## Lsm7 (U6 snRNA-associated Sm-like protein LSm7), Mus musculus [Q9CQQ8]

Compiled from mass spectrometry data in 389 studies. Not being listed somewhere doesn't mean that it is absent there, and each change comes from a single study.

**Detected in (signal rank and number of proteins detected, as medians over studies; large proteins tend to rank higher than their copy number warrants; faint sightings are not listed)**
- γδT17 cells [#320 of 6100 (1 study)]
- pluripotent stem cells [#440 of 7000 (1 study)]
- pancreatic cancer cells [#610 of 7100 (1 study)]
- morula [#480 of 4300 (2 studies, 200 to 760)]
- CGR8 cells [#640 of 6000 (1 study)]
- MII oocytes [#620 of 5200 (3 studies, 610 to 1200)]
- mast cells [#700 of 6600 (1 study)]
- primary myoblasts [#780 of 6000 (1 study)]
- pancreatic epithelial cells [#770 of 5400 (1 study)]
- BMA3.1A7 cells [#810 of 5500 (1 study)]
- late 1-cell embryo [#810 of 5200 (2 studies, 640 to 980)]
- intestine [#1100 of 7600 (3 studies, 750 to 1200)]
- late 2-cell embryo [#960 of 5200 (2 studies, 530 to 1400)]
- oocytes and preimplantation embryos [#700 of 2600 (1 study)]
- Neuro-2a cells [#1200 of 6900 (3 studies, 1100 to 3500)]
- embryonic cerebral cortex [#1100 of 6200 (2 studies, 580 to 1700)]
- retinal progenitor cells [#1000 of 4700 (1 study)]
- Renca cells [#450 of 920 (1 study)]
- oocytes [#690 of 2000 (5 studies, 410 to 2600)]
- T cells [#1300 of 6100 (3 studies, 1100 to 2500)]
- Hoxb8-FL cells [#820 of 2600 (1 study)]
- glomerulus [#1300 of 6300 (3 studies, 930 to 1300)]
- forearm bone [#1400 of 6400 (1 study)]
- bone marrow [#1300 of 5700 (2 studies, 1200 to 1500)]
- microglia [#1400 of 6100 (8 studies, middle half 890 to 1600)]
- 8-cell embryo [#890 of 2400 (3 studies, 850 to 1200)]
- GT1-7 cells [#1100 of 3700 (1 study)]
- metaphase II oocytes [#750 of 1600 (1 study)]
- spleen [#1600 of 7800 (8 studies, middle half 1000 to 2800)]
- cardiac outflow tract [#1500 of 6200 (1 study)]
- stomach [#1700 of 8000 (2 studies, 1400 to 2000)]
- natural killer cells [#1300 of 4600 (2 studies, 960 to 1600)]
- dentate gyrus granule cell layer [#1200 of 3700 (1 study)]
- Hepa 1-6 cells [#1500 of 6100 (2 studies, 690 to 2300)]
- neocortex [#1400 of 5100 (1 study)]
- cortex [#1600 of 6700 (1 study)]
- intestinal epithelial cells [#1700 of 7300 (1 study)]
- femur [#1600 of 6200 (1 study)]
- CD4+ T cells [#1600 of 6600 (6 studies, 790 to 3200)]
- ovary [#1600 of 6900 (2 studies, 830 to 2400)]
- granulosa cells [#1100 of 3200 (1 study)]
- pelvis [#1500 of 6100 (1 study)]
- lung [#1600 of 6600 (9 studies, middle half 1400 to 2600)]
- mIMCD-3 cells [#1400 of 5100 (2 studies, 400 to 2500)]
- cerebellum [#1600 of 6300 (6 studies, 740 to 3200)]
- jejunum [#1700 of 6700 (2 studies, 1300 to 2100)]
- kidney glomerulus [#2000 of 8800 (1 study)]
- monocytic MDSCs [#900 of 1900 (1 study)]
- calvaria [#1400 of 4600 (1 study)]
- spleen T cells [#1200 of 3300 (1 study)]
- C2C12 myotubes [#1600 of 5400 (2 studies, 1100 to 2000)]
- lens [#1200 of 3100 (2 studies, 1000 to 1300)]
- preCFU-E bone marrow progenitors [#1400 of 4400 (1 study)]
- naive CD8+ T cells [#1500 of 4700 (2 studies, 1100 to 1800)]
- bone marrow-derived macrophages [#1700 of 6100 (9 studies, middle half 1200 to 3100)]
- CD8+ T cells [#1800 of 6700 (9 studies, middle half 1200 to 2200)]
- pancreatic islets [#1800 of 7200 (4 studies, 1100 to 5200)]
- cortical neurons (Mus musculus with West Nile virus) [#1500 of 4800 (1 study)]
- RAW264.7 cells [#1600 of 5300 (3 studies, 1100 to 2000)]
- germinal vesicle oocytes [#870 of 1600 (1 study)]
- mammary tumor cells [#1200 of 2800 (2 studies, 660 to 1700)]
- hematopoietic progenitor cells [#1800 of 6600 (1 study)]
- subcutaneous white adipose tissue [#1900 of 6900 (2 studies, 1400 to 2300)]
- muscle stem cells [#1700 of 5900 (2 studies, 1000 to 2400)]
- colon [#1800 of 6100 (6 studies, 1300 to 2600)]
- retina [#1500 of 4500 (7 studies, 980 to 3900)]
- thymus [#2000 of 7900 (2 studies, 940 to 3100)]
- spermatogonia [#1800 of 5900 (2 studies, 1400 to 2100)]
- small cell lung cancer cells [#1700 of 5700 (1 study)]
- splenic red pulp macrophages [#1900 of 6400 (1 study)]
- Ba/F3 cells [#1600 of 4900 (3 studies, 1400 to 2700)]
- Hoxb8-derived macrophages [#1700 of 5100 (2 studies)]
- sublingual gland [#1500 of 3900 (1 study)]
- cerebral cortex [#2000 of 6800 (3 studies, 1700 to 2800)]
- hepatocytes [#1900 of 6600 (3 studies, 1700 to 3900)]
- Hoxb8 progenitor cells [#1600 of 4800 (1 study)]
- cortical neurons [#1800 of 5800 (4 studies, 1300 to 4200)]
- small intestine [#2000 of 6900 (1 study)]
- naive CD4+ T cells [#1300 of 3100 (1 study)]
- brown adipose tissue [#1800 of 5300 (6 studies, 1100 to 3600)]
- J774A.1 cells [#1900 of 5900 (1 study)]
- hepatoma cells [#2300 of 8600 (1 study)]
- KPK cells [#1500 of 3700 (1 study)]
- leukemia stem cells [#1900 of 6100 (2 studies, 1400 to 2500)]
- 2-cell embryo [#1100 of 1800 (2 studies, 800 to 1300)]
- 3T3-L1 adipocytes [#1400 of 3000 (1 study)]
- hippocampus [#2000 of 6700 (10 studies, middle half 1600 to 3700)]
- embryonic stem cells [#1800 of 4900 (21 studies, middle half 1100 to 2900)]
- blood basophils [#1500 of 3700 (1 study)]
- head [#1900 of 5800 (1 study)]
- kidney medullary cells [#1600 of 4200 (1 study)]
- muscle-tendon junction [#1500 of 3400 (1 study)]
- fetal liver HSPCs [#1600 of 3800 (1 study)]
- preMegE bone marrow progenitors [#1700 of 4200 (1 study)]
- kidney [#2100 of 6600 (10 studies, middle half 1700 to 2900)]
- spermatocytes [#2200 of 7000 (1 study)]
- saliva [#1400 of 2700 (1 study)]
- type II pneumocytes [#1100 of 1600 (1 study)]
- testis [#2300 of 7800 (4 studies, 1100 to 3200)]
- lung adenocarcinoma cells [#2000 of 5500 (1 study)]
- NIH-3T3 cells [#1700 of 3900 (5 studies, 890 to 3100)]
- cancer-associated fibroblasts [#2000 of 5500 (1 study)]
- hippocampal CA pyramidal cell layer [#1600 of 3800 (1 study)]
- embryonic fibroblasts [#2100 of 6400 (16 studies, middle half 1300 to 2600)]
- IMG microglial cells [#2400 of 7700 (2 studies, 1900 to 2800)]
- full-grown oocytes [#1300 of 2200 (1 study)]
- 1-cell embryo [#1200 of 2000 (2 studies, 970 to 1500)]
- astrocytes [#2200 of 6200 (1 study)]
- NSC-34 cells [#2200 of 6300 (1 study)]
- bone marrow pro/pre-B cells [#1900 of 4200 (1 study)]
- gonadal white adipocytes [#2500 of 7600 (1 study)]
- T-cell blasts [#1900 of 4100 (1 study)]
- blastocyst [#1900 of 4400 (3 studies, 530 to 2000)]
- submandibular gland [#1800 of 3900 (1 study)]
- spinal cord stem cell cultures [#2600 of 7700 (1 study)]
- RIL-175 cells [#1300 of 1900 (1 study)]
- Pfa1 embryonic fibroblasts [#1600 of 2800 (1 study)]
- skin fibroblasts [#2200 of 5400 (1 study)]
- cortical GFP-negative cells [#2100 of 4700 (1 study)]
- epididymal white adipose tissue [#2400 of 6100 (2 studies, 2300 to 2400)]
- reprogrammed hepatocytes [#1900 of 3800 (1 study)]
- sciatic nerve [#2400 of 6400 (5 studies, 1800 to 4700)]
- lung tumor [#2300 of 5500 (1 study)]
- tendon [#1800 of 3600 (1 study)]
- immortalized bone marrow-derived macrophages [#2000 of 4400 (3 studies, 1300 to 2800)]
- skeletal muscle [#1900 of 3800 (7 studies, 930 to 2600)]
- heart [#2200 of 4800 (13 studies, middle half 1800 to 2800)]
- C2C12 cells [#2500 of 6100 (2 studies, 1500 to 3400)]
- posterior presomitic mesoderm [#2700 of 7400 (1 study)]
- muscle [#1900 of 3500 (2 studies, 1400 to 2300)]
- LLC cells [#2300 of 5500 (1 study)]
- fibroblasts [#2500 of 6400 (2 studies, 2000 to 3000)]
- tenocytes [#2500 of 6200 (1 study)]
- blood progenitor cells [#2900 of 8300 (1 study)]
- N9 microglia [#2600 of 6300 (1 study)]
- liver [#2400 of 5700 (38 studies, middle half 1900 to 3000)]
- brain [#2500 of 5800 (17 studies, middle half 1900 to 3000)]
- blood plasma [#1600 of 2400 (1 study)]
- lung fibroblasts [#2800 of 7100 (1 study)]
- aorta [#2200 of 4600 (2 studies, 2000 to 2400)]
- brain endothelial cells [#2500 of 5500 (1 study)]
- KP-1 cells [#2000 of 3600 (1 study)]
- AML12 cells [#2600 of 5800 (2 studies, 2200 to 2900)]
- gastruloids [#2400 of 5000 (1 study)]
- bEnd.3 cells [#2500 of 5300 (2 studies, 2100 to 2900)]
- Th17 cells [#2400 of 4600 (2 studies, 1300 to 3400)]
- round spermatids [#2700 of 6100 (2 studies, 2000 to 3500)]
- intestinal crypts [#2200 of 4100 (1 study)]
- cytotoxic T cells [#2900 of 6700 (4 studies, 2200 to 4300)]
- somites [#3100 of 7500 (1 study)]
- gastrocnemius muscle [#2500 of 4700 (2 studies, 2200 to 2800)]
- iKras PDAC cells [#2600 of 5100 (1 study)]
- alveolar macrophages [#2300 of 4000 (1 study)]
- Paneth cells [#2500 of 4600 (1 study)]
- striatum [#3000 of 6500 (5 studies, 2200 to 4900)]
- LM3 cells [#2900 of 5800 (1 study)]
- quadriceps muscle [#2400 of 4200 (2 studies, 2100 to 2800)]
- embryo head [#3200 of 7400 (1 study)]
- left ventricle [#2700 of 4900 (3 studies, 2600 to 3100)]
- pancreas [#3300 of 7400 (2 studies, 2900 to 3700)]
- MH22a cells [#3000 of 6300 (1 study)]
- heart left ventricle [#2300 of 3500 (2 studies, 1700 to 2800)]
- Paneth cells (Mus musculus with Salmonella enterica) [#2600 of 4600 (1 study)]
- colon epithelial cells [#3200 of 6800 (3 studies, 2300 to 5100)]
- ML-1 cells [#3300 of 7000 (1 study)]
- visceral adipose tissue [#3600 of 8700 (1 study)]
- hypothalamus [#3200 of 6700 (2 studies, 2600 to 3900)]
- small intestine epithelium [#2600 of 4200 (2 studies, 2400 to 2700)]
- cortical cultures [#2600 of 4200 (1 study)]
- Y1 cells [#2400 of 3400 (1 study)]
- neural stem cells [#2600 of 4000 (3 studies, 390 to 3800)]
- AML cells [#3100 of 5600 (1 study)]
- dorsal root ganglion [#3900 of 8800 (2 studies, 3800 to 3900)]
- cardiomyocytes [#3200 of 5800 (2 studies, 2800 to 3500)]
- prefrontal cortex [#3300 of 6200 (3 studies, 3200 to 3700)]
- anterior presomitic mesoderm [#3600 of 7500 (1 study)]
- right ventricle [#3000 of 5000 (2 studies, 2800 to 3100)]
- Pfa1 cells [#2700 of 4100 (1 study)]
- cortical cultures (Mus musculus with Human alphaherpesvirus 1) [#2700 of 4100 (1 study)]
- subcutaneous adipose tissue [#4000 of 8700 (1 study)]
- Hoxb8-derived neutrophils [#2700 of 3900 (1 study)]
- liver sinusoidal endothelial cells [#3500 of 6500 (1 study)]
- cultured hippocampal neurons [#2900 of 4400 (1 study)]
- distal colon [#3400 of 6000 (1 study)]
- bone marrow monocytes [#2900 of 4200 (1 study)]
- ileum [#3400 of 6100 (1 study)]
- immortalized macrophages [#3100 of 4900 (1 study)]
- lung neutrophils [#2900 of 4200 (1 study)]
- proximal colon [#3500 of 5900 (1 study)]
- B16-F10 cells [#3900 of 7400 (1 study)]
- BV-2 cells [#3900 of 7100 (2 studies, 3300 to 4500)]
- neural retina [#3500 of 5300 (1 study)]
- cortical astrocytes [#3900 of 6500 (1 study)]
- bone marrow inflammatory monocytes [#4000 of 6700 (1 study)]
- hippocampal neurons [#4400 of 8000 (1 study)]
- spinal cord neural stem cells [#3700 of 5400 (1 study)]
- right atrium [#3800 of 5500 (1 study)]
- spinal cord macrophages [#4800 of 8400 (1 study)]
- thalamus [#5000 of 8800 (1 study)]
- glomeruli [#5400 of 9700 (1 study)]
- primary neurons [#5600 of 9200 (1 study)]
- Th2 cells [#5000 of 7200 (1 study)]
- thoracic aorta [#5400 of 7900 (1 study)]

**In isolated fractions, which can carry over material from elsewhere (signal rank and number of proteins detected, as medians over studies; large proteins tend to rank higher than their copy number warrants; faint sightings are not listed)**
- embryonic stem cells, nucleus [#600 of 4200 (3 studies, 530 to 1300)]
- mesothelial cells, cytosol [#640 of 4200 (1 study)]
- small intestinal epithelial cells, cytosol [#750 of 4900 (1 study)]
- brain microvessels, microvascular fragments [#1200 of 9100 (1 study)]
- brain, nucleus [#760 of 3100 (1 study)]
- bone marrow neutrophils, neutrophil extracellular traps [#960 of 4600 (1 study)]
- cancer-associated fibroblasts, culture medium [#860 of 3400 (1 study)]
- pluripotent stem cells, chromatin [#1100 of 5600 (1 study)]
- cortical neuron soma, soma [#1200 of 5800 (1 study)]
- small intestinal epithelial cells, membranes [#1300 of 6400 (1 study)]
- bone marrow neutrophils, neutrophil extracellular traps (Mus musculus with SFTS virus) [#1100 of 4200 (1 study)]
- C2C12 cells, nucleus [#1300 of 5800 (1 study)]
- embryonic stem cells, chromatin [#1800 of 7900 (1 study)]
- bone marrow, cytoplasm [#1800 of 7300 (1 study)]
- bone marrow, membranes [#2500 of 8500 (1 study)]

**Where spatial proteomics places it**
- nucleus [liver]

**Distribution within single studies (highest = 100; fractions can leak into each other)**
- late 2-cell embryo 100, MII oocytes 94, 4-cell embryo 94, late 1-cell embryo 83, down to blastocyst 29
- cerebellum 100, olfactory bulb 89, hippocampus 59, frontal cortex 55, down to tectum 50
- fractions of 4T1 cells: large extracellular vesicles 100, 2800 g pellet 63, blebbisomes 56, small extracellular vesicles 32

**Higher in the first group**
- day 3 vs day 0 of reprogramming, wild-type — mouse embryonic fibroblasts and early iPSC colonies during reprogramming with Yamanaka factors — 1.9x (n=3)
- day 3 vs day 0 of reprogramming, CYLD-deficient — mouse embryonic fibroblasts and early iPSC colonies during reprogramming with Yamanaka factors — 1.7x (n=3)
- LPS (6 h) vs untreated, in MARCKS knockout cells — immortalized mouse macrophages with CRISPR MARCKS knockout — 1.7x (n=3)
- Ndufs4 knockout vs non-targeting control — allograft tumors of mouse melanoma cells grown in C57BL/6 mice — 1.8x (n=4)
- postnatal day 5 vs day 2 — oocytes isolated from mouse ovaries — 1.7x (n=6)
- postnatal day 21 vs day 15 — oocytes isolated from mouse ovaries — 1.6x (n=6)
- BB94 vs DMSO — conditioned medium of cultured pancreatic cancer cells derived from KPCP mouse tumors — 1.6x (n=3)

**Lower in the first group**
- LPS + IL-4 stimulation vs naive — primary B cells from mouse lymph nodes, activated in culture — quantified only in naive (n=3)
- LPS and IL-4 (24 h) vs naive — CD19+ B cells sorted from lymph nodes of adult C57BL/6 mice — 2.4x (n=3)
- anti-CD40 (40 h) vs naive — B cells purified from lymph nodes of adult C57BL/6 mice — 1.9x (n=3)
- anti-CD40 + IL-4 (40 h) vs naive — B cells purified from lymph nodes of adult C57BL/6 mice — 1.6x (n=3)
- anti-IgM + IL-4 (40 h) vs naive — B cells purified from lymph nodes of adult C57BL/6 mice — 1.6x (n=3)
- blastocyst vs full-grown oocyte — blastocysts from C57BL/6J female x PWK/PhJ male mice, cultured in vitro from 8-cell embryos vs full-grown oocytes of C57BL/6J female mice — 3.1x (n=2)
- mTOR inhibitor (2 days) vs normal E4.5 — single pre-implantation mouse embryos — 1.6x (n=5)
- CD3/CD28 stimulation for 48 h vs not stimulated, Foxk1 knockout — CD8+ T cells from wild-type mice — 1.6x (n=4)
- 4 weeks vs 1 week of age — kidney of C57BL/6J mice — 1.7x (n=10)
- postnatal day 1 vs embryonic day 15.5, wild type — whole lenses of postnatal day 1 C57BL/6J mice vs whole lenses of embryonic day 15.5 C57BL/6J mice — 1.4x (n=3)
- Crybb3 promoter deletion vs wild type, 3 months old — whole lenses of 3-month-old C57BL/6 mice — 2.8x (n=2)
- valinomycin vs vehicle — mouse NIH-3T3 fibroblasts — 1.7x (n=3)
- valinomycin with oleic acid vs valinomycin alone — mouse NIH-3T3 fibroblasts — quantified only in Valinomycin (n=3)
- 24 h 2D culture of primary hepatocytes vs whole liver — primary hepatocytes isolated from liver of adult male C57BL/6NTac mice and 2D-cultured vs liver of adult male C57BL/6NTac mice — 2.6x (n=8)
- fluvastatin pre-treatment vs none, both LPS + IL-4 in normal medium — splenic B cells from adult C57BL/6J mice — 1.7x (n=4)

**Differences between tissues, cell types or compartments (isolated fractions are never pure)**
- cerebellum vs frontal cortex — Mus musculus — 1.8x higher (n=8)
- GFP-positive interneurons vs GFP-negative cells, both sham — Mus musculus — 1.7x higher (n=6)
- dentate gyrus granule cells vs CA pyramidal cells — Mus musculus — 1.8x higher (n=2)
- Lgr5-high cells vs Lgr5-low cells — Mus musculus — 2.1x higher (n=12)
- lung vs liver, ZT7 — Mus musculus nuclear extract — 1.8x lower (n=3)
- pDC vs cDC2 — Mus musculus — 3.9x higher (n=4)
- TIS vs parental cell lysate — Mus musculus T-cell blasts — quantified only in CD4 T cells (n=3)
- TIS vs parental cell lysate — Mus musculus T-cell blasts — quantified only in CD8 T cells (n=3)
- exosomes vs parental cell lysate — Mus musculus T-cell blasts — quantified only in CD8 T cells (n=3)